== PF3D7_1460100 (FYVE and coiled-coil domain-containing protein), Plasmodium falciparum ==

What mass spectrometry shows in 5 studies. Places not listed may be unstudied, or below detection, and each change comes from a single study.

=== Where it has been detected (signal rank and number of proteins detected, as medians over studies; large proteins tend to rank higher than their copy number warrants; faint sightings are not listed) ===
cultured cells (Plasmodium falciparum with Homo sapiens); rank 310 of 2500 (1 study)
gametocytes; rank 890 of 4300 (1 study)
stage V gametocytes; rank 870 of 2300 (1 study)
cultured cells; rank 1100 of 3800 (2 studies, 590 to 1700)
asexual blood stage (Plasmodium falciparum with Homo sapiens); rank 2800 of 5900 (1 study)

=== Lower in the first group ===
GD1 knockout vs wild type, day 3, in Plasmodium falciparum gametocytes in cultured human red blood cells: 1.5x (n=5)
GD1 knockout vs wild type, day 5, in Plasmodium falciparum gametocytes in cultured human red blood cells: 1.6x (n=5)